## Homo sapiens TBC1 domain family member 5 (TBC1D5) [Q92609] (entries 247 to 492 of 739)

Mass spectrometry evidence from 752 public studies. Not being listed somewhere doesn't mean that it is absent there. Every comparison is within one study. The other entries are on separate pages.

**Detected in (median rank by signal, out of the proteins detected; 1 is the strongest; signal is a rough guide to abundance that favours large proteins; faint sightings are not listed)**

• VL-17A cells	#2700 of 6100 (1 study)
• kidney cortex	#2700 of 6200 (1 study)
• bone marrow mesenchymal stromal cells	#2600 of 5800 (1 study)
• colorectal tumor	#3100 of 8000 (2 studies, 2000 to 4200)
• enteroids	#2800 of 6300 (1 study)
• MCF-7 cells	#2800 of 6500 (18 studies, middle half 2600 to 3300)
• BJ-5ta cells	#2800 of 6400 (1 study)
• Huh7 cells	#3000 of 7600 (7 studies, 2000 to 4700)
• NCI-H292 cells	#2700 of 6000 (1 study)
• Caco-2 cells	#2900 of 6800 (3 studies, 1100 to 3800)
• A549 cells (Homo sapiens with Severe acute respiratory syndrome coronavirus 2)	#2600 of 5500 (2 studies, 2500 to 2700)
• colon	#2400 of 4800 (3 studies, 2200 to 2500)
• naive T cells	#2600 of 5400 (1 study)
• CD4+ T cells	#3100 of 7700 (3 studies, 820 to 3800)
• intestinal epithelial cell monolayers	#2600 of 5500 (1 study)
• SGBS preadipocytes	#1800 of 2600 (1 study)
• Flp-In T-REx 293 cells	#3200 of 8300 (1 study)
• K029A cells	#2900 of 6600 (1 study)
• MIA PaCa-2 cells	#2800 of 6100 (7 studies, 1600 to 4300)
• colorectal cancer organoids	#2800 of 6300 (2 studies, 2200 to 3400)
• HT-29 cells	#3200 of 8300 (4 studies, 2700 to 4900)
• SEM cells	#3200 of 8100 (1 study)
• MCF10A cells	#2900 of 6800 (6 studies, 1600 to 4200)
• pelvis bone marrow	#2600 of 5500 (1 study)
• diffuse intrinsic pontine glioma cells	#2100 of 3300 (1 study)
• monocyte-derived macrophages	#2700 of 5700 (4 studies, 2400 to 2800)
• CD8+ T cell clones	#1900 of 2800 (1 study)
• KM12L4a cells	#2700 of 5600 (1 study)
• HepG2 cells	#3100 of 7400 (14 studies, middle half 2500 to 3700)
• BT-474 cells	#2700 of 5800 (4 studies, 1700 to 3600)
• liver sinusoidal endothelial cells	#3000 of 6800 (1 study)
• NCI-H838 cells	#2000 of 3100 (1 study)
• DU145 cells	#2800 of 6200 (2 studies, 2700 to 3000)
• lymphoma cell lines	#3500 of 9100 (1 study)
• NBL-S cells	#2300 of 3900 (1 study)
• HT-1080 cells	#3000 of 6600 (4 studies, 2700 to 3300)
• granulosa cells	#2600 of 5200 (2 studies, 2100 to 3100)
• T cells	#2400 of 4400 (3 studies, 2100 to 2600)
• OECM-1 cells	#3000 of 6700 (1 study)
• BT-549 cells	#2800 of 5900 (4 studies, 2300 to 3700)
• pancreatic neuroendocrine neoplasm	#3000 of 7000 (1 study)
• valve interstitial cells	#3200 of 7600 (1 study)
• AMO-1 cells	#2600 of 5300 (1 study)
• NCI-H660 cells	#3500 of 9500 (1 study)
• Hs 578T cells	#2700 of 5600 (2 studies, 1800 to 3700)
• breast tumor	#2600 of 4900 (3 studies, 2200 to 3100)
• ES-2 cells	#2500 of 4800 (1 study)
• U251 cells	#3000 of 6600 (2 studies, 1900 to 4100)
• midbrain organoids	#2900 of 6300 (1 study)
• brain	#2800 of 5700 (2 studies, 2700 to 2800)
• macrophages	#2200 of 3600 (2 studies, 2100 to 2300)
• lung adenocarcinoma cells	#3100 of 7100 (2 studies, 2700 to 3500)
• HFF-1 cells	#2500 of 4700 (4 studies, 2000 to 3100)
• KM12 cells	#2800 of 5500 (2 studies, 2100 to 3500)
• iPSC-derived cardioids	#2500 of 4600 (1 study)
• LN-229 cells	#2000 of 2900 (1 study)
• IMR-90 cells	#3200 of 7500 (1 study)
• myoblasts (Homo sapiens with Zika virus)	#2200 of 3300 (1 study)
• A549-ACE2 cells (Homo sapiens with Severe acute respiratory syndrome-related coronavirus)	#2800 of 5700 (1 study)
• esophagus	#2900 of 5900 (2 studies, 2800 to 3000)
• conventional CD4+ T cells	#2100 of 3000 (1 study)
• brain microvascular endothelial cells	#2700 of 5100 (4 studies, 2500 to 3700)
• HCT-15 cells	#2800 of 5400 (1 study)
• SiHa cells (Homo sapiens with Human papillomavirus type 16)	#2400 of 3900 (1 study)
• ovarian tumor	#3300 of 7300 (3 studies, 2800 to 4100)
• NT2-D1 cells	#2600 of 4800 (1 study)
• vertebra bone marrow	#2800 of 5400 (1 study)
• A549 cells (Homo sapiens with Human adenovirus C serotype 5)	#2900 of 5600 (1 study)
• 22Rv1 cells	#2900 of 5600 (6 studies, 2400 to 3900)
• anterior lens capsule	#2800 of 5500 (1 study)
• metastatic pancreatic ductal adenocarcinoma tumor	#3200 of 7000 (1 study)
• keratinocytes	#2400 of 3900 (4 studies, 1800 to 2800)
• Huh7 cells (Homo sapiens with Severe acute respiratory syndrome coronavirus 2)	#3300 of 7600 (1 study)
• MelJuso cells	#2200 of 3400 (1 study)
• DAOY cells	#3200 of 7000 (1 study)
• SCaBER cells	#2800 of 5400 (1 study)
• IGROV1 cells	#2800 of 5200 (1 study)
• NCI-H2030 cells	#2900 of 5600 (2 studies, 2400 to 3400)
• THP-1 cells (Homo sapiens with Semliki Forest virus)	#2700 of 4900 (1 study)
• endothelial colony forming cells	#3500 of 8300 (1 study)
• hippocampus	#2800 of 5000 (2 studies, 2400 to 3100)
• Calu-3 cells (Homo sapiens with Severe acute respiratory syndrome coronavirus 2)	#3400 of 7400 (3 studies, 3200 to 4000)
• cardiac organoids	#2800 of 5200 (2 studies, 1900 to 3800)
• HPAC cells	#3100 of 6100 (1 study)
• Ewing sarcoma xenograft tumors (Homo sapiens with Mus musculus)	#2900 of 5600 (1 study)
• pelvis	#2900 of 5400 (1 study)
• liver spheroids	#3000 of 5900 (1 study)
• CA1 region of hippocampus	#2900 of 5300 (1 study)
• A375 cells	#3000 of 6000 (11 studies, middle half 2700 to 3400)
• U2OS cells	#3200 of 6700 (11 studies, middle half 2800 to 3600)
• vertebra	#3000 of 5700 (1 study)
• MDA-MB-468 cells	#3200 of 6700 (3 studies, 2300 to 3800)
• monocyte-derived mature dendritic cells	#2500 of 3900 (1 study)
• CD4+CCR6+ T cells	#2800 of 5000 (1 study)
• H441 cells	#3500 of 7700 (2 studies, 3300 to 3700)
• colon organoids	#2900 of 5400 (2 studies, 2200 to 3600)
• CCRF-CEM cells	#2400 of 3600 (1 study)
• medulloblastoma	#3500 of 7700 (2 studies, 2800 to 4200)
• glioblastoma stem cells	#2300 of 3400 (1 study)
• N/TERT keratinocytes	#2700 of 4700 (1 study)
• peripheral blood AML blasts	#3000 of 5500 (1 study)
• DLD-1 cells	#3500 of 7800 (4 studies, 2400 to 4300)
• embryonic stem cells	#3600 of 8100 (4 studies, 3000 to 4500)
• luminal progenitor cells	#3000 of 5800 (1 study)
• skeletal muscle myotubes	#2300 of 3300 (1 study)
• KURAMOCHI cells	#2800 of 5100 (1 study)
• OPM-2 cells	#3600 of 8100 (1 study)
• cerebral cortex	#3100 of 6100 (2 studies, 2900 to 3400)
• cultured cancer cells	#3700 of 8300 (1 study)
• aortic smooth muscle cells	#2900 of 5300 (1 study)
• RKO cells	#3400 of 7000 (3 studies, 2500 to 4400)
• SW1990 cells	#3400 of 7000 (1 study)
• iPSC-derived midbrain progenitor cells	#3300 of 6700 (1 study)
• acute myeloid leukemia cells	#2600 of 4300 (1 study)
• LM3 cells	#2900 of 5300 (1 study)
• LOUCY cells	#2400 of 3600 (1 study)
• iPSC-derived myoblasts	#3100 of 5700 (1 study)
• SK-MEL-147 cells	#3700 of 8000 (1 study)
• LS174T cells	#3200 of 6000 (1 study)
• neural progenitor cells	#3500 of 7300 (3 studies, 3500 to 4200)
• LP-1 cells	#3700 of 8100 (1 study)
• NIH:OVCAR-3 cells	#2900 of 4900 (1 study)
• dermal fibroblasts	#3100 of 5700 (9 studies, middle half 2100 to 3300)
• RPMI-8226 cells	#3300 of 6200 (2 studies, 2500 to 4000)
• PeTa cells	#2500 of 3700 (1 study)
• MDA-MB-231 cells	#3300 of 6400 (15 studies, middle half 2900 to 3600)
• KM12C cells	#3400 of 6800 (1 study)
• OVCAR-8 cells	#3300 of 6300 (2 studies, 3000 to 3600)
• SW480 cells	#3600 of 7400 (6 studies, 2900 to 4500)
• H1299 cells	#3600 of 7500 (2 studies, 3500 to 3700)
• HMy2.C1R cells	#3700 of 7700 (1 study)
• HCT116 cells	#3400 of 6700 (17 studies, middle half 2900 to 3600)
• iPSC-derived cardiomyocytes	#3400 of 6500 (3 studies, 2700 to 3400)
• kidney endothelial cells	#3900 of 8500 (1 study)
• KMS-34 cells	#2900 of 4700 (1 study)
• 143B cells	#2800 of 4500 (1 study)
• tonsil	#3000 of 5000 (1 study)
• cholangiocytes	#3700 of 7500 (1 study)
• patient-derived tumoroids	#3400 of 6600 (1 study)
• stem cell-derived cardiomyocyte aggregates	#2700 of 4000 (1 study)
• H460 cells	#3400 of 6500 (1 study)
• pancreatic duct-like organoids	#3000 of 5200 (2 studies, 2200 to 3900)
• aortic endothelial cells	#3900 of 8600 (1 study)
• brain endothelial cells	#3900 of 8500 (1 study)
• lung endothelial cells	#3900 of 8500 (1 study)
• low-grade serous ovarian carcinoma cell lines	#3200 of 5500 (1 study)
• glioma stem cells	#4000 of 8500 (2 studies, 3000 to 4900)
• liver endothelial cells	#3900 of 8400 (1 study)
• HAP1 cells	#3600 of 7200 (8 studies, middle half 3000 to 3900)
• mature monocyte-derived dendritic cells	#2700 of 3800 (1 study)
• prefrontal cortex	#4000 of 8500 (1 study)
• blood outgrowth endothelial cells	#3900 of 8300 (1 study)
• mammary xenograft tumor (Homo sapiens with Mus musculus)	#3900 of 8100 (1 study)
• skull	#3100 of 5100 (1 study)
• myotubes	#3000 of 4800 (1 study)
• SCC13 cells	#2900 of 4400 (1 study)
• Calu-3 cells	#3800 of 7400 (2 studies, 3200 to 4300)
• N/TERT-1 keratinocytes	#3600 of 6900 (1 study)
• OVCAR-3 cells	#4100 of 8700 (2 studies, 3300 to 4800)
• SK-N-BE(2) cells (Homo sapiens with Human alphaherpesvirus 3)	#3300 of 5600 (1 study)
• skin tumor	#3500 of 6500 (1 study)
• WaGa cells (Homo sapiens with Merkel cell polyomavirus)	#2800 of 4200 (1 study)
• HEK293T cells	#3800 of 7400 (15 studies, middle half 3200 to 4600)
• retinal pigment epithelium	#3700 of 7100 (1 study)
• iPSC-derived dopaminergic neurons	#4100 of 8800 (1 study)
• induced neurons	#3800 of 7600 (3 studies, 3300 to 4100)
• induced pluripotent stem cells	#3900 of 7800 (9 studies, middle half 3100 to 4200)
• SW620 cells	#3700 of 6800 (3 studies, 3300 to 3800)
• HMC3 cells	#4000 of 8200 (1 study)
• HUVEC-CS cells	#3400 of 5900 (1 study)
• cardiac endothelial cells	#4100 of 8400 (1 study)
• PANC-1 cells	#3800 of 7200 (4 studies, 2500 to 4900)
• HaCaT cells	#4200 of 9000 (2 studies, 4100 to 4300)
• prostate cancer cells	#4400 of 9600 (1 study)
• kidney organoids	#2900 of 4200 (1 study)
• choroid plexus organoids	#3600 of 6300 (1 study)
• liver	#3300 of 5400 (8 studies, middle half 2600 to 3500)
• cortical organoids	#3100 of 4800 (3 studies, 2300 to 3500)
• OVSAHO cells	#3200 of 5000 (1 study)
• MEG-01 cells	#3900 of 7300 (2 studies, 3800 to 4000)
• HPNE cells	#3200 of 4900 (1 study)
• liver metastasis	#3800 of 7000 (1 study)
• 293T cells (Homo sapiens with Severe acute respiratory syndrome coronavirus 2)	#4000 of 7600 (1 study)
• iPSC-derived endothelial cells	#3800 of 6700 (1 study)
• 293T cells	#4000 of 7600 (1 study)
• Capan-2 cells	#3200 of 4900 (1 study)
• telencephalic organoids	#3500 of 5900 (1 study)
• right atrium	#3300 of 5200 (1 study)
• medulloblastoma tumor	#4200 of 8300 (1 study)
• hepatic stellate cells	#3700 of 6400 (1 study)
• gastric cancer cell lines	#4000 of 7500 (1 study)
• kidney	#3300 of 5200 (2 studies, 2700 to 4000)
• pancreas	#3700 of 6200 (1 study)
• HFF-1 cells (Homo sapiens with Human betaherpesvirus 5)	#3300 of 5100 (1 study)
• iPSC-derived astrocytes	#3900 of 6800 (4 studies, 3200 to 4700)
• JHOC-5 cells	#3900 of 6900 (2 studies, 3000 to 4800)
• LPS141 cells	#3800 of 6600 (1 study)
• Ishikawa cells	#3900 of 6800 (1 study)
• jejunal enteroids	#3900 of 6700 (1 study)
• Caco-2 cells (Homo sapiens with Severe acute respiratory syndrome coronavirus 2)	#3400 of 5200 (3 studies, 3400 to 3800)
• HEK293 cells	#4000 of 7100 (23 studies, middle half 3200 to 4500)
• MD55A3 cells	#4200 of 7700 (1 study)
• organotypic epidermis	#3900 of 6700 (1 study)
• proximal tubular epithelial cells	#3900 of 6400 (1 study)
• cultured adipocytes	#3700 of 6000 (1 study)
• TIG-3 cells	#4000 of 6700 (1 study)
• CD8+ CAR-T cells	#3900 of 6400 (1 study)
• dentate gyrus	#3400 of 4900 (1 study)
• lung tumor	#4000 of 6600 (3 studies, 2200 to 4500)
• A431 cells	#4400 of 8000 (2 studies, 4100 to 4600)
• ovarian clear cell carcinoma cells	#3800 of 6100 (1 study)
• myocardium	#3800 of 6000 (1 study)
• trophectoderm-like cells	#4600 of 8600 (1 study)
• stem cell-derived cerebral organoids	#3700 of 5600 (1 study)
• prostate cancer organoids	#4200 of 7100 (1 study)
• SK-MEL-2 cells	#4000 of 6600 (1 study)
• iPSC-derived cardiac cells	#4100 of 6800 (1 study)
• UT-7 cells	#3800 of 5900 (1 study)
• breast	#3800 of 5900 (1 study)
• LGG275 astrocytoma cells	#3600 of 5300 (1 study)
• TT cells	#4500 of 8100 (1 study)
• iPSC-derived neurons	#4500 of 8100 (3 studies, 4000 to 4800)
• temporal cortex	#3700 of 5300 (1 study)
• colon goblet cells	#4200 of 6800 (1 study)
• KM12SM cells	#4200 of 6700 (1 study)
• T-REx-293 cells	#4800 of 8900 (1 study)
• left ventricle	#4200 of 6700 (2 studies, 3600 to 4900)
• BE(2)-C cells	#4600 of 7400 (1 study)
• thoracic aorta	#4400 of 6800 (1 study)
• PEO1 cells	#4200 of 6300 (1 study)
• HEK293 Flp-In cells	#4900 of 8400 (1 study)
• intestinal organoid monolayers (Homo sapiens with microbial community)	#4300 of 6300 (1 study)
• jejunal mucosa	#4400 of 6400 (1 study)
• exocrine pancreas	#4600 of 6700 (1 study)
• skin organoid epidermis	#4700 of 7100 (1 study)
• SU.86.86 cells	#5200 of 7900 (1 study)
• Ewing sarcoma cells	#5000 of 7300 (1 study)
• OV81.2 cells	#5000 of 7200 (1 study)
• Flp-In 293 cells	#5200 of 7700 (1 study)

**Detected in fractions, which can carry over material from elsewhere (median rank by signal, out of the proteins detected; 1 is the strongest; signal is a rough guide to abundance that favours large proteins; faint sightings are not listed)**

• Huh7 cells, cytoplasm	#830 of 5700 (1 study)
• K562 cells, lysosomes	#870 of 3700 (1 study)
• fibroblasts, cytosol	#1500 of 6100 (1 study)
• fibroblasts, cytosol (Homo sapiens with Murine respirovirus)	#1600 of 5900 (1 study)
• A549 cells, late endosomes (Homo sapiens with Influenza A virus)	#1800 of 7200 (1 study)
• fibroblasts, organelles (Homo sapiens with Murine respirovirus)	#1800 of 6700 (1 study)
• fibroblasts, organelles	#1800 of 6700 (1 study)